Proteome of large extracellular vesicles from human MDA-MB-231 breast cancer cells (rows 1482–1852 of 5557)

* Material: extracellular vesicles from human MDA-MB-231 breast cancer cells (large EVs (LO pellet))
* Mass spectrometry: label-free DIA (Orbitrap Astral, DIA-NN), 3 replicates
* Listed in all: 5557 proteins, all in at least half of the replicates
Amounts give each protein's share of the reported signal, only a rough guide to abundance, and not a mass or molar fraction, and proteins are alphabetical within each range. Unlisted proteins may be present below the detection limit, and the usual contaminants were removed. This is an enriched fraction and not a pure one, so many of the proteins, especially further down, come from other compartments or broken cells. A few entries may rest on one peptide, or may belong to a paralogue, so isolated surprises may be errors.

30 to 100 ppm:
Gene,Usual location
AARS1,cytoplasm and nucleus
ABCE1,cytoplasm and mitochondrion
ABHD10,mitochondrion
ABHD14B,cytoplasm and nucleus
ABHD16A,membrane
ABHD6,late endosome membrane and lysosome
ACADSB,mitochondrion
ACADVL,mitochondrion
ACSL4,mitochondrion and peroxisome
ACTN2,cytoplasm and myofibril
ACTR10,cytoplasm and cytoskeleton
ADSL,
AGAP3,cytoplasm
AGPAT3,endoplasmic reticulum and nucleus
AGPAT5,endoplasmic reticulum and nucleus
AHSA1,cytoplasm and cytosol
AK3,mitochondrion
ALDH3B1,cell membrane
ALDH8A1,cytoplasm
ALG3,endoplasmic reticulum
ALG9,endoplasmic reticulum
ANLN,nucleus and cytoplasm
AP1B1,Golgi and cytoplasmic vesicle
AP1G1,Golgi and cytoplasmic vesicle
AP1M1,Golgi and cytoplasmic vesicle
AP3D1,cytoplasm and Golgi
API5,nucleus and cytoplasm
APOOL,mitochondrion
APRT,cytoplasm
ARHGAP18,cytoplasm
ARRDC1,cell membrane
ATP11B,recycling endosome membrane and early endosome
ATP13A3,recycling endosome membrane and early endosome membrane
ATP6V0A2,cell membrane and endosome membrane
ATP6V1E1,apical cell membrane and cytoplasmic vesicle
ATRAID,nucleus and cell membrane
BANF1,nucleus and chromosome
BAX,mitochondrion and cytoplasm
BCAP29,endoplasmic reticulum
BCAT2,mitochondrion
BPNT2,Golgi
BRI3BP,mitochondrion
BTN3A3,cell membrane
CACNA2D1,membrane and cell membrane
CARS1,cytoplasm
CD274,cell membrane and early endosome membrane
CD2AP,cytoplasm and cytoskeleton
CD320,cell membrane
CD58,cell membrane
CD74,cell membrane and endoplasmic reticulum
CD83,membrane
CDC123,cytoplasm
CDH4,cell membrane
CDK1,nucleus and cytoplasm
CEMIP2,cell membrane
CFI,secreted and extracellular space
CHID1,secreted and lysosome
CHRAC1,nucleus
CHRDL2,secreted and cytoplasm
CIT,cytoplasm
CLDND1,cell junction and tight junction
CLMP,cell junction and tight junction
CLTA,cytoplasmic vesicle membrane and membrane
CLU,secreted and cytoplasm
CNNM3,cell membrane
COPB2,cytoplasm and cytosol
COPE,cytoplasm and Golgi
COPG1,cytoplasm and Golgi
COPS6,nucleus and cytoplasm
CORO1B,cytoplasm and cytoskeleton
COX20,mitochondrion
CSF2RA,cell membrane and secreted
CTDNEP1,endoplasmic reticulum and nucleus
CTNND1,cell junction and adherens junction
CTPS1,cytoplasm and cytosol
CUL1,
CUL4B,cytoplasm and nucleus
CYB5R1,membrane
CYSTM1,membrane
DCTN3,cytoplasm and cytoskeleton
DDAH2,cytoplasm and mitochondrion
DDX17,nucleus and nucleolus
DDX54,nucleus and nucleolus
DDX6,cytoplasm and p-body
DECR1,mitochondrion
DEGS1,mitochondrion and endoplasmic reticulum
DHX15,nucleus and nucleolus
DHX35,
DKK1,secreted
DLD,mitochondrion and nucleus
DNAJA1,membrane and cytoplasm
DNAJC2,nucleus and cytoplasm
DNAJC8,nucleus
DNM1L,cytoplasm and cytosol
DNM2,cytoplasm and cytoskeleton
DNPEP,cytoplasm
DPAGT1,endoplasmic reticulum
DSG2,cell membrane and cell junction
DYNC1I2,cytoplasm and cytoskeleton
DYNC1LI1,cytoplasm and chromosome
DYNC1LI2,cytoplasm and cytoskeleton
ECH1,mitochondrion and peroxisome
ECHS1,mitochondrion
ECM1,secreted and extracellular space
EFR3A,cell membrane and cytoplasm
EHMT1,nucleus and chromosome
EIF1AY,cytoplasm
EIF4H,cytoplasm and perinuclear region
EIF5B,cytoplasm
ELOB,nucleus
ENO2,cytoplasm and cell membrane
ENPP4,cell membrane
ESD,cytoplasm and cytoplasmic vesicle
ETHE1,cytoplasm and nucleus
FADS2,endoplasmic reticulum
FBLN1,secreted and extracellular space
FDFT1,endoplasmic reticulum
FIS1,mitochondrion and peroxisome
FITM2,endoplasmic reticulum
FMOD,secreted and extracellular space
FRRS1,membrane
FUNDC2,mitochondrion and nucleus
GALNT1,Golgi and secreted
GART,
GFPT1,
GFUS,
GGH,secreted and extracellular space
GLMP,lysosome
GLRX5,mitochondrion
GNB4,
GOLGA3,cytoplasm and Golgi
GOLIM4,Golgi and endosome membrane
GPC6,cell membrane and secreted
GPS1,cytoplasm and nucleus
GRN,secreted and lysosome
H2BK1,chromosome and nucleus
HACD2,endoplasmic reticulum
HAL,
HGS,cytoplasm and early endosome membrane
HK2,mitochondrion and cytoplasm
HLA-DPB1,cell membrane and endoplasmic reticulum
HLA-DRA,cell membrane and endoplasmic reticulum
HMGB3,nucleus and chromosome
HNRNPH1,nucleus and nucleoplasm
HPRT1,cytoplasm
HSD17B10,mitochondrion
HSD17B4,peroxisome
HTRA2,mitochondrion and endoplasmic reticulum
IDH3B,mitochondrion
IER3IP1,endoplasmic reticulum
IGFBP7,secreted
IGSF3,membrane
ILF3,nucleus and nucleolus
IMPA1,cytoplasm
ITM2C,lysosome and cell membrane
JAK1,endomembrane system
KARS1,cytoplasm and cytosol
KDSR,endoplasmic reticulum
KIFC1,nucleus and cytoplasm
KNTC1,cytoplasm and nucleus
KPNA3,cytoplasm and nucleus
L2HGDH,mitochondrion
LAMTOR4,lysosome
LAPTM5,lysosome
LARS1,cytoplasm
LCLAT1,endoplasmic reticulum
LETMD1,mitochondrion and nucleus
LGALS7,cytoplasm and nucleus
LLGL1,early endosome membrane and Golgi
LMAN2L,endoplasmic reticulum and Golgi
LMNB1,nucleus
LNPK,endoplasmic reticulum
LRPAP1,rough endoplasmic reticulum lumen and endoplasmic reticulum
LRRC7,cytoplasm and postsynaptic density
LRRC8E,cell membrane and endoplasmic reticulum
LTA4H,cytoplasm
LYPLA1,cytoplasm and cell membrane
M6PR,lysosome
MAP1B,cytoplasm and cytoskeleton
MAP4K4,cytoplasm
MAPK1,cytoplasm and cytoskeleton
MATN2,secreted
MBLAC2,endoplasmic reticulum and cell membrane
MCUR1,mitochondrion
ME1,cytoplasm
MFF,mitochondrion and peroxisome
MFSD1,lysosome
MICOS13,mitochondrion
MITD1,late endosome membrane and midbody
MOB4,cytoplasm and perinuclear region
MOCS2,cytoplasm and cytosol
MRM3,mitochondrion
MRPL1,mitochondrion
MRPL2,mitochondrion
MRPL20,mitochondrion
MRPL22,mitochondrion
MRPL24,mitochondrion
MRPL28,mitochondrion
MRPL38,mitochondrion
MRPL41,mitochondrion
MRPL53,mitochondrion
MRPL55,mitochondrion
MRPS27,cytoplasm and mitochondrion
MSMO1,endoplasmic reticulum
MT-ND4,mitochondrion
MTERF4,mitochondrion
MTPAP,cytoplasm and mitochondrion
MVB12A,cytoplasm and nucleus
MYLK,cytoplasm and cell projection
MYO6,Golgi and nucleus
NAGK,
NCS1,Golgi and postsynaptic density
NDUFA3,mitochondrion
NDUFAB1,mitochondrion
NDUFB9,mitochondrion
NDUFS7,mitochondrion
NEU1,lysosome and cell membrane
NFU1,mitochondrion and cytoplasm
NMT1,cytoplasm and cytosol
NOA1,mitochondrion
NSFL1C,nucleus and Golgi
NT5C2,cytoplasm and cytosol
NT5DC3,
OCLN,cell membrane and cell junction
PABPC4,cytoplasm
PAIP1,cytoplasm
PAM16,mitochondrion
PARD3,cytoplasm and endomembrane system
PARL,mitochondrion and nucleus
PDCL3,cytoplasm and perinuclear region
PDE12,mitochondrion
PDK1,mitochondrion
PFDN1,
PHGDH,
PIP4P2,late endosome membrane and lysosome
PLAT,secreted and extracellular space
PLBD1,lysosome
PLOD2,rough endoplasmic reticulum membrane
PLXND1,cell membrane and cell projection
POFUT1,endoplasmic reticulum
POLR2A,nucleus and cytoplasm
POMGNT2,endoplasmic reticulum
PPA2,mitochondrion
PPP1R7,nucleus
PPP6R3,cytoplasm and nucleus
PRKAR1A,cell membrane
PRKDC,nucleus and nucleolus
PRPF8,nucleus
PRPS2,
PRSS23,secreted
PSMB9,cytoplasm and nucleus
PSMD4,
PSME2,
PTBP1,nucleus
PTMA,nucleus
PTRH2,mitochondrion
PXMP2,peroxisome
QARS1,cytoplasm and cytosol
QPCTL,Golgi
RAB23,cell membrane and cytoplasm
RAB34,cytoplasm and Golgi
RAB35,cell membrane and membrane
RAB5B,cell membrane and early endosome membrane
RAB5IF,endoplasmic reticulum and mitochondrion
RABIF,
RAD23B,nucleus and cytoplasm
RALB,cell membrane and midbody
RALY,nucleus
RCN3,endoplasmic reticulum
REEP3,endoplasmic reticulum
RIC8A,cytoplasm and cell cortex
RILPL1,cytoplasm and cytosol
RNF20,nucleus
RO60,cytoplasm
ROBO1,cell membrane and cell projection
ROCK2,cytoplasm and cell membrane
RPL38,cytoplasm
RPL8,cytoplasm
RPL9,cytoplasm
RPRD1B,nucleus
RPS11,cytoplasm and nucleus
RRM2,cytoplasm and nucleus
RUSF1,membrane
SCO2,mitochondrion
SEC23IP,cytoplasmic vesicle and copii-coated vesicle membrane
SEC62,endoplasmic reticulum
SEL1L,endoplasmic reticulum
SEPTIN6,cytoplasm and cytoskeleton
SERPINB9,cytoplasm
SF3A3,nucleus
SFXN2,mitochondrion
SGPP1,endoplasmic reticulum and cell membrane
SGTA,cytoplasm and nucleus
SH3GL1,cytoplasm and early endosome membrane
SLC27A4,endoplasmic reticulum
SLC2A6,lysosome
SLC30A7,Golgi and cytoplasmic vesicle
SLC30A9,mitochondrion and nucleus
SLC33A1,endoplasmic reticulum
SLC35F2,membrane
SLC39A6,cell membrane and cell projection
SLC5A3,apical cell membrane and basolateral cell membrane
SLK,cytoplasm
SMAGP,cell membrane and cytoplasmic vesicle membrane
SNX12,membrane
SNX3,early endosome and cytoplasmic vesicle
SOAT1,endoplasmic reticulum
SOS1,
SPNS1,lysosome and mitochondrion
SPPL2B,cell membrane and Golgi
SPPL3,endoplasmic reticulum and Golgi
SPR,cytoplasm
SPRYD7,
SQSTM1,cytoplasmic vesicle and autophagosome
SRGN,cytoplasmic granule and cytolytic granule
SRSF7,nucleus and cytoplasm
SRXN1,cytoplasm
STAM,cytoplasm and early endosome membrane
STIM1,cell membrane and endoplasmic reticulum
STRAP,cytoplasm and nucleus
SUCLG1,mitochondrion
SUCO,rough endoplasmic reticulum membrane
SUPT16H,nucleus and chromosome
SURF1,mitochondrion
SYS1,Golgi
TBRG4,mitochondrion
TFG,endoplasmic reticulum
THOP1,cytoplasm
TIMM13,mitochondrion
TIMM44,mitochondrion
TIMM50,mitochondrion and nucleus
TIMP2,secreted
TJP2,cell junction and adherens junction
TMEM161B,cell membrane
TMEM179B,membrane
TMEM205,membrane
TMEM248,membrane
TMX4,nucleus and endoplasmic reticulum
TNPO1,cytoplasm and nucleus
TOLLIP,cytoplasm and endosome
TOR1AIP2,endoplasmic reticulum and nucleus
TOR1B,endoplasmic reticulum and nucleus
TPRA1,membrane
TTC1,
TTC13,
TTYH3,cell membrane
TUBB4A,cytoplasm and cytoskeleton
TUBG1,cytoplasm and cytoskeleton
TXNDC17,cytoplasm
TXNDC9,cytoplasm and nucleus
UBA2,cytoplasm and nucleus
UBE2H,
UBE3C,
UBE4A,cytoplasm
UBR4,cytoplasm and cytoskeleton
UMPS,
USP14,cytoplasm and cell membrane
USP34,
USP9X,cytoplasm and cytosol
UST,Golgi
VAC14,endosome membrane and microsome membrane
VAMP2,cytoplasmic vesicle and secretory vesicle
VBP1,cytoplasm and nucleus
VKORC1,endoplasmic reticulum
VTA1,cytoplasm and endosome membrane
WBP2,cytoplasm and nucleus
XXYLT1,endoplasmic reticulum
YBX1,cytoplasm and nucleus
YES1,cell membrane and cytoplasm
YIF1A,endoplasmic reticulum and Golgi
YIPF5,endoplasmic reticulum and Golgi